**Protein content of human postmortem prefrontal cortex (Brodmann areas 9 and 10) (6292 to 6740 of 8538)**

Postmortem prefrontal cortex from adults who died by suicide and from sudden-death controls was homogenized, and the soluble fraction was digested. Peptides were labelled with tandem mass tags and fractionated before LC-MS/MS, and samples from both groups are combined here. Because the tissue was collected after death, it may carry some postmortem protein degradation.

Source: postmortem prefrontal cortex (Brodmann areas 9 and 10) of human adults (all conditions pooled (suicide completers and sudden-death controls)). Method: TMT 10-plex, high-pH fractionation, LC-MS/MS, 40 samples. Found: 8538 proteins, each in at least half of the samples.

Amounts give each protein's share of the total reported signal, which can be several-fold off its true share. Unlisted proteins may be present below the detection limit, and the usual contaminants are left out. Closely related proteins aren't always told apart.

| Symbol | Amount (ppm) | Detected in |
| --- | --- | --- |
| TMEM223 | 8.9 | 40/40 |
| BACC1 | 8.9 | 40/40 |
| TBC1D20 | 8.9 | 40/40 |
| AP4S1 | 8.8 | 40/40 |
| LARP1B | 8.8 | 30/40 |
| PARD6B | 8.8 | 40/40 |
| AKT1S1 | 8.8 | 40/40 |
| MBD2 | 8.8 | 40/40 |
| GLRA2 | 8.8 | 40/40 |
| NDC1 | 8.8 | 40/40 |
| KCNA6 | 8.8 | 40/40 |
| TRMT6 | 8.8 | 30/40 |
| PPP1R3D | 8.8 | 40/40 |
| RAB34 | 8.8 | 40/40 |
| ACHE | 8.8 | 40/40 |
| LANCL3 | 8.8 | 40/40 |
| RRP1 | 8.8 | 40/40 |
| POLB | 8.8 | 30/40 |
| MID1 | 8.8 | 40/40 |
| TMEM178B | 8.8 | 40/40 |
| CIB1 | 8.8 | 40/40 |
| DCDC2 | 8.8 | 40/40 |
| CHIC2 | 8.7 | 40/40 |
| MDM1 | 8.7 | 40/40 |
| CGREF1 | 8.7 | 40/40 |
| NR3C1 | 8.7 | 30/40 |
| HEMK2 | 8.7 | 30/40 |
| THOC5 | 8.7 | 40/40 |
| N4BP2L1 | 8.7 | 40/40 |
| PPP1R11 | 8.7 | 40/40 |
| ADRA1B | 8.7 | 40/40 |
| RNF5 | 8.7 | 40/40 |
| AFG2A | 8.7 | 40/40 |
| KLHL4 | 8.7 | 30/40 |
| PDLIM2 | 8.7 | 40/40 |
| U2AF1 | 8.6 | 40/40 |
| MRPL23 | 8.6 | 40/40 |
| PDLIM1 | 8.6 | 40/40 |
| TMEM135 | 8.6 | 40/40 |
| CHPF | 8.6 | 40/40 |
| SRXN1 | 8.6 | 40/40 |
| KATNIP | 8.6 | 40/40 |
| PIH1D1 | 8.6 | 40/40 |
| MYO9B | 8.6 | 40/40 |
| PCIF1 | 8.6 | 40/40 |
| COMMD7 | 8.6 | 40/40 |
| DOK6 | 8.6 | 40/40 |
| DCP1A | 8.6 | 40/40 |
| ZFYVE26 | 8.6 | 40/40 |
| UBR7 | 8.6 | 40/40 |
| TCEAL4 | 8.6 | 40/40 |
| TMEM121B | 8.6 | 40/40 |
| MAGEE1 | 8.6 | 40/40 |
| MORF4L1 | 8.6 | 40/40 |
| BET1 | 8.6 | 40/40 |
| HEPH | 8.6 | 40/40 |
| DDX47 | 8.5 | 40/40 |
| NHLRC3 | 8.5 | 40/40 |
| RIC8B | 8.5 | 40/40 |
| IRS1 | 8.5 | 40/40 |
| MTRR | 8.5 | 40/40 |
| RNF7 | 8.5 | 30/40 |
| DBNDD1 | 8.5 | 40/40 |
| ITGA2B | 8.5 | 40/40 |
| SLCO1C1 | 8.5 | 40/40 |
| KRR1 | 8.5 | 40/40 |
| ZC3H14 | 8.5 | 40/40 |
| CDKN1B | 8.5 | 40/40 |
| RHPN2 | 8.5 | 40/40 |
| PYCR1 | 8.5 | 40/40 |
| HLA-B | 8.5 | 40/40 |
| AKAP8 | 8.5 | 40/40 |
| MED12 | 8.5 | 40/40 |
| MTERF4 | 8.5 | 40/40 |
| TSC22D3 | 8.5 | 40/40 |
| ISLR | 8.5 | 40/40 |
| PTPN12 | 8.5 | 40/40 |
| AHDC1 | 8.5 | 40/40 |
| MAPK8IP2 | 8.4 | 40/40 |
| DDX10 | 8.4 | 30/40 |
| FAIM | 8.4 | 40/40 |
| ZNF800 | 8.4 | 40/40 |
| PRR18 | 8.4 | 40/40 |
| UQCC3 | 8.4 | 40/40 |
| WDR3 | 8.4 | 40/40 |
| KANK1 | 8.4 | 40/40 |
| RBM3 | 8.4 | 40/40 |
| SLC25A16 | 8.4 | 40/40 |
| NETO1 | 8.4 | 40/40 |
| LGMN | 8.4 | 30/40 |
| INPP5D | 8.3 | 40/40 |
| ZCCHC17 | 8.3 | 40/40 |
| IGLV1-47 | 8.3 | 30/40 |
| GOLPH3L | 8.3 | 40/40 |
| C3orf38 | 8.3 | 40/40 |
| OSBPL5 | 8.3 | 40/40 |
| DNAJC17 | 8.3 | 40/40 |
| CTNNBIP1 | 8.3 | 40/40 |
| AK6 | 8.3 | 40/40 |
| DCUN1D5 | 8.3 | 40/40 |
| VAMP3 | 8.3 | 40/40 |
| PPP4R2 | 8.3 | 40/40 |
| PET117 | 8.3 | 40/40 |
| ZDHHC14 | 8.3 | 40/40 |
| IFT46 | 8.3 | 40/40 |
| FAM76A | 8.2 | 40/40 |
| WAPL | 8.2 | 40/40 |
| FOLR2 | 8.2 | 30/40 |
| CASP3 | 8.2 | 40/40 |
| UBTD1 | 8.2 | 40/40 |
| HTR1F | 8.2 | 40/40 |
| CAMP | 8.2 | 40/40 |
| NSD3 | 8.2 | 30/40 |
| NDUFA4L2 | 8.2 | 40/40 |
| LAGE3 | 8.2 | 40/40 |
| POP1 | 8.2 | 40/40 |
| FABP1 | 8.2 | 40/40 |
| ITGAX | 8.2 | 40/40 |
| PARP2 | 8.2 | 40/40 |
| FNIP1 | 8.1 | 30/40 |
| STARD13 | 8.1 | 40/40 |
| ASF1A | 8.1 | 40/40 |
| RNGTT | 8.1 | 40/40 |
| AKT2 | 8.1 | 40/40 |
| TRMT61B | 8.1 | 40/40 |
| FBXO45 | 8.1 | 40/40 |
| TRPM4 | 8.1 | 40/40 |
| TTC33 | 8.1 | 40/40 |
| COA5 | 8.1 | 40/40 |
| TMEM165 | 8.1 | 40/40 |
| ZDHHC2 | 8.1 | 40/40 |
| POLR2L | 8.1 | 40/40 |
| LRTM2 | 8.1 | 40/40 |
| USP30 | 8.1 | 40/40 |
| GFOD2 | 8.1 | 40/40 |
| ECE1 | 8.1 | 40/40 |
| PDZRN3 | 8.1 | 40/40 |
| THOC6 | 8.1 | 40/40 |
| PLEKHM3 | 8.1 | 40/40 |
| COL4A3 | 8.1 | 40/40 |
| USP16 | 8.1 | 40/40 |
| UTP11 | 8.1 | 40/40 |
| TMEM169 | 8.1 | 30/40 |
| MYOM2 | 8.1 | 40/40 |
| ELANE | 8.1 | 40/40 |
| POLG2 | 8 | 40/40 |
| POMT1 | 8 | 40/40 |
| DDX56 | 8 | 40/40 |
| IFT74 | 8 | 40/40 |
| ADAM15 | 8 | 40/40 |
| SPOCK1 | 8 | 40/40 |
| TTC27 | 8 | 40/40 |
| LAMC3 | 8 | 40/40 |
| VPS13B | 8 | 40/40 |
| GNPNAT1 | 8 | 40/40 |
| ZC3H13 | 8 | 40/40 |
| LZTS2 | 8 | 40/40 |
| NOL4 | 8 | 40/40 |
| ACVR1B | 8 | 40/40 |
| NADSYN1 | 8 | 40/40 |
| CDR2L | 8 | 40/40 |
| PANX2 | 8 | 40/40 |
| TPGS2 | 8 | 40/40 |
| SEC14L1 | 8 | 40/40 |
| C19orf53 | 8 | 40/40 |
| IVNS1ABP | 7.9 | 40/40 |
| PRPF38A | 7.9 | 40/40 |
| NSA2 | 7.9 | 40/40 |
| CCDC120 | 7.9 | 40/40 |
| ABHD13 | 7.9 | 40/40 |
| ADSS1 | 7.9 | 40/40 |
| TSPAN14 | 7.9 | 40/40 |
| PSEN1 | 7.9 | 40/40 |
| TNRC6B | 7.9 | 40/40 |
| STAG2 | 7.9 | 30/40 |
| COQ4 | 7.9 | 40/40 |
| ALDOB | 7.9 | 40/40 |
| ITGA5 | 7.9 | 40/40 |
| RNF167 | 7.9 | 40/40 |
| H2AZ1 | 7.9 | 40/40 |
| ATG4C | 7.9 | 30/40 |
| GPKOW | 7.9 | 40/40 |
| SHROOM1 | 7.8 | 40/40 |
| ANAPC4 | 7.8 | 40/40 |
| RBM45 | 7.8 | 40/40 |
| MAD2L1BP | 7.8 | 40/40 |
| SEMA6B | 7.8 | 40/40 |
| THBS4 | 7.8 | 40/40 |
| ZC3H4 | 7.8 | 40/40 |
| SDHAF4 | 7.8 | 40/40 |
| MGMT | 7.8 | 40/40 |
| NHSL2 | 7.8 | 40/40 |
| TIMM17B | 7.8 | 40/40 |
| LMBR1 | 7.8 | 40/40 |
| PDLIM3 | 7.8 | 40/40 |
| TMEM151B | 7.8 | 40/40 |
| PGAM2 | 7.8 | 40/40 |
| LHFPL4 | 7.7 | 40/40 |
| ELAC1 | 7.7 | 40/40 |
| TTLL1 | 7.7 | 40/40 |
| LRG1 | 7.7 | 40/40 |
| NUDT19 | 7.7 | 40/40 |
| RHBDF1 | 7.7 | 40/40 |
| CAAP1 | 7.7 | 40/40 |
| EMILIN2 | 7.7 | 40/40 |
| LRRTM3 | 7.7 | 40/40 |
| RFC4 | 7.7 | 40/40 |
| YIPF4 | 7.7 | 30/40 |
| NR2C2 | 7.7 | 40/40 |
| MCM6 | 7.7 | 40/40 |
| XKR6 | 7.7 | 40/40 |
| CABIN1 | 7.7 | 30/40 |
| PPP2R1B | 7.7 | 40/40 |
| FAT1 | 7.7 | 40/40 |
| ANKRD16 | 7.7 | 40/40 |
| DBR1 | 7.7 | 40/40 |
| ANKRD40 | 7.7 | 40/40 |
| SAMD10 | 7.6 | 40/40 |
| PLPPR2 | 7.6 | 40/40 |
| ORM2 | 7.6 | 40/40 |
| C1orf50 | 7.6 | 40/40 |
| TVP23C | 7.6 | 40/40 |
| MRPL34 | 7.6 | 40/40 |
| CNBP | 7.6 | 40/40 |
| CHRD | 7.6 | 40/40 |
| PSMG2 | 7.6 | 40/40 |
| RCC1L | 7.6 | 40/40 |
| HCLS1 | 7.6 | 40/40 |
| BTBD1 | 7.6 | 40/40 |
| CHD3 | 7.6 | 40/40 |
| IER3IP1 | 7.6 | 40/40 |
| PHF1 | 7.6 | 40/40 |
| FRMPD3 | 7.6 | 40/40 |
| GORAB | 7.6 | 40/40 |
| KCND2 | 7.6 | 40/40 |
| PRELP | 7.5 | 40/40 |
| CX3CL1 | 7.5 | 30/40 |
| SIN3B | 7.5 | 40/40 |
| SLC12A4 | 7.5 | 30/40 |
| POLR2D | 7.5 | 40/40 |
| DNAJC25 | 7.5 | 40/40 |
| NDE1 | 7.5 | 40/40 |
| ENG | 7.5 | 40/40 |
| FUNDC1 | 7.5 | 40/40 |
| PEX10 | 7.5 | 30/40 |
| OGFOD2 | 7.5 | 30/40 |
| VIRMA | 7.5 | 40/40 |
| TTC13 | 7.5 | 40/40 |
| MRM1 | 7.5 | 40/40 |
| TRMT1L | 7.5 | 30/40 |
| DPY30 | 7.5 | 40/40 |
| DPF2 | 7.4 | 40/40 |
| TSPAN15 | 7.4 | 40/40 |
| NXT1 | 7.4 | 30/40 |
| CAPRIN2 | 7.4 | 40/40 |
| CAMTA1 | 7.4 | 40/40 |
| TAC3 | 7.4 | 40/40 |
| GJC2 | 7.4 | 40/40 |
| SIKE1 | 7.4 | 40/40 |
| GIMAP5 | 7.4 | 40/40 |
| SLC25A33 | 7.4 | 40/40 |
| SMNDC1 | 7.4 | 40/40 |
| TAF7 | 7.4 | 40/40 |
| CDH22 | 7.4 | 40/40 |
| PLAAT3 | 7.4 | 40/40 |
| CCDC85C | 7.4 | 40/40 |
| ALKBH7 | 7.4 | 40/40 |
| SPRED2 | 7.4 | 40/40 |
| PCOLCE | 7.4 | 40/40 |
| TTYH2 | 7.4 | 40/40 |
| LRRK2 | 7.4 | 40/40 |
| C6orf120 | 7.3 | 40/40 |
| RBM28 | 7.3 | 40/40 |
| PIBF1 | 7.3 | 40/40 |
| NGRN | 7.3 | 40/40 |
| ENGASE | 7.3 | 40/40 |
| MZT2B | 7.3 | 40/40 |
| PTPDC1 | 7.3 | 40/40 |
| SCRG1 | 7.3 | 30/40 |
| COBLL1 | 7.3 | 40/40 |
| ARHGDIG | 7.3 | 40/40 |
| SS18L1 | 7.3 | 40/40 |
| KHDC4 | 7.3 | 40/40 |
| IGKV2D-28 | 7.3 | 40/40 |
| CA5B | 7.3 | 40/40 |
| TMEM68 | 7.3 | 40/40 |
| PLPP7 | 7.3 | 40/40 |
| FOXG1 | 7.2 | 40/40 |
| MPHOSPH6 | 7.2 | 40/40 |
| RAB43 | 7.2 | 30/40 |
| ANKRD52 | 7.2 | 30/40 |
| EPHA6 | 7.2 | 40/40 |
| ARHGEF26 | 7.2 | 40/40 |
| KDM3B | 7.2 | 40/40 |
| OCLN | 7.2 | 40/40 |
| CCKBR | 7.2 | 40/40 |
| EXOSC9 | 7.2 | 30/40 |
| CYP20A1 | 7.2 | 40/40 |
| NFXL1 | 7.2 | 40/40 |
| E9PI62 | 7.2 | 40/40 |
| RABEPK | 7.2 | 40/40 |
| MED8 | 7.2 | 40/40 |
| PDZD11 | 7.2 | 40/40 |
| TBPL1 | 7.2 | 40/40 |
| RPP30 | 7.2 | 40/40 |
| PLEKHD1 | 7.2 | 40/40 |
| SNRNP27 | 7.1 | 40/40 |
| IGLV3-21 | 7.1 | 40/40 |
| TRMT2A | 7.1 | 40/40 |
| TXNDC16 | 7.1 | 40/40 |
| ARHGAP10 | 7.1 | 40/40 |
| SPRYD3 | 7.1 | 40/40 |
| SUGCT | 7.1 | 40/40 |
| BPTF | 7.1 | 40/40 |
| PXMP2 | 7.1 | 40/40 |
| SIGMAR1 | 7.1 | 40/40 |
| GRID2 | 7.1 | 40/40 |
| NOS3 | 7.1 | 40/40 |
| PMS2 | 7.1 | 40/40 |
| EIF4E2 | 7.1 | 40/40 |
| CA8 | 7.1 | 40/40 |
| PCTP | 7.1 | 40/40 |
| TOR1B | 7.1 | 40/40 |
| MAPKAPK3 | 7.1 | 40/40 |
| POLR3F | 7.1 | 40/40 |
| SERPINF2 | 7.1 | 40/40 |
| NUDT1 | 7.1 | 40/40 |
| RCBTB1 | 7 | 40/40 |
| TRIM26 | 7 | 40/40 |
| UCK2 | 7 | 40/40 |
| NSUN4 | 7 | 40/40 |
| RPS27 | 7 | 40/40 |
| ITGA3 | 7 | 40/40 |
| CD34 | 7 | 40/40 |
| FAM241B | 7 | 40/40 |
| GLCCI1 | 7 | 40/40 |
| DCK | 7 | 30/40 |
| CD53 | 7 | 40/40 |
| C1QA | 7 | 40/40 |
| LYZ | 7 | 40/40 |
| FHIP2B | 7 | 40/40 |
| WDR6 | 7 | 40/40 |
| CEP68 | 7 | 40/40 |
| IRF2BP1 | 7 | 40/40 |
| RFC2 | 7 | 40/40 |
| OLFML1 | 7 | 40/40 |
| PLA2G4C | 7 | 40/40 |
| PLTP | 7 | 40/40 |
| PARP10 | 7 | 40/40 |
| FAS | 6.9 | 40/40 |
| EXOSC5 | 6.9 | 30/40 |
| POP7 | 6.9 | 40/40 |
| ENPP4 | 6.9 | 40/40 |
| TMEM178A | 6.9 | 40/40 |
| NUP153 | 6.9 | 40/40 |
| WSB2 | 6.9 | 40/40 |
| RGS4 | 6.9 | 40/40 |
| MNAT1 | 6.9 | 40/40 |
| NACC1 | 6.9 | 40/40 |
| MAN1A2 | 6.9 | 40/40 |
| SNX24 | 6.9 | 40/40 |
| MAP3K3 | 6.9 | 40/40 |
| PRMT9 | 6.9 | 40/40 |
| SPIRE2 | 6.9 | 40/40 |
| DDX39A | 6.9 | 40/40 |
| RNF150 | 6.9 | 40/40 |
| RMDN2 | 6.9 | 40/40 |
| CTDNEP1 | 6.8 | 40/40 |
| MAN1C1 | 6.8 | 40/40 |
| DHX35 | 6.8 | 40/40 |
| L3MBTL3 | 6.8 | 40/40 |
| TNIP1 | 6.8 | 40/40 |
| BCL11A | 6.8 | 40/40 |
| TMEM179B | 6.8 | 40/40 |
| BMP2K | 6.8 | 40/40 |
| ARHGAP17 | 6.8 | 40/40 |
| VAV3 | 6.8 | 40/40 |
| EFCAB14 | 6.8 | 40/40 |
| DHCR24 | 6.8 | 40/40 |
| NINJ2 | 6.8 | 40/40 |
| MEF2D | 6.8 | 40/40 |
| EMILIN1 | 6.8 | 40/40 |
| CYP4F11 | 6.8 | 40/40 |
| MMACHC | 6.8 | 40/40 |
| ZC3HC1 | 6.8 | 40/40 |
| ARHGEF28 | 6.8 | 40/40 |
| AOC3 | 6.8 | 40/40 |
| ASB6 | 6.8 | 40/40 |
| UBE2L6 | 6.8 | 30/40 |
| RUSC1 | 6.8 | 40/40 |
| SLC25A32 | 6.8 | 40/40 |
| FADS2 | 6.8 | 40/40 |
| ECD | 6.8 | 40/40 |
| NXN | 6.8 | 40/40 |
| PPAN | 6.8 | 40/40 |
| PRKAB1 | 6.7 | 40/40 |
| TTBK2 | 6.7 | 40/40 |
| SEC11A | 6.7 | 40/40 |
| TMEM259 | 6.7 | 30/40 |
| GORASP1 | 6.7 | 40/40 |
| THOC7 | 6.7 | 40/40 |
| ZFYVE27 | 6.7 | 40/40 |
| KIF17 | 6.7 | 40/40 |
| CCSER1 | 6.7 | 40/40 |
| SPPL2B | 6.7 | 40/40 |
| ZNF385B | 6.7 | 30/40 |
| ABRACL | 6.7 | 40/40 |
| SLC27A3 | 6.7 | 40/40 |
| SYPL1 | 6.7 | 40/40 |
| SCN4A | 6.7 | 30/40 |
| PKN2 | 6.7 | 40/40 |
| GRK4 | 6.7 | 40/40 |
| ANO4 | 6.7 | 40/40 |
| ASPHD1 | 6.7 | 40/40 |
| SPEN | 6.7 | 40/40 |
| PBLD | 6.7 | 40/40 |
| AP5S1 | 6.6 | 40/40 |
| HPS4 | 6.6 | 30/40 |
| CNOT9 | 6.6 | 40/40 |
| SPINT2 | 6.6 | 40/40 |
| MINPP1 | 6.6 | 40/40 |
| ARHGEF10 | 6.6 | 40/40 |
| COL26A1 | 6.6 | 40/40 |
| H1-1 | 6.6 | 30/40 |
| DRAP1 | 6.6 | 40/40 |
| MYO1F | 6.6 | 40/40 |
| PDGFRA | 6.6 | 40/40 |
| NOTCH1 | 6.6 | 40/40 |
| WDFY2 | 6.6 | 40/40 |
| PDCL | 6.6 | 40/40 |
| ANKRD34C | 6.6 | 40/40 |
| QTRT2 | 6.6 | 40/40 |
| WBP4 | 6.6 | 40/40 |
| NICOL1 | 6.6 | 30/40 |
| MED16 | 6.6 | 40/40 |
| COIL | 6.6 | 40/40 |
| TBC1D8 | 6.6 | 40/40 |
| HK2 | 6.5 | 40/40 |
| MFSD11 | 6.5 | 40/40 |
| MT-ATP6 | 6.5 | 30/40 |
| ATM | 6.5 | 40/40 |
| STK38 | 6.5 | 40/40 |
| PIGL | 6.5 | 30/40 |
| HPF1 | 6.5 | 30/40 |
| SLC7A6 | 6.5 | 40/40 |
| IFT70A | 6.5 | 40/40 |
| FNDC10 | 6.5 | 40/40 |
| ZBTB8OS | 6.5 | 40/40 |
| TBC1D22A | 6.5 | 40/40 |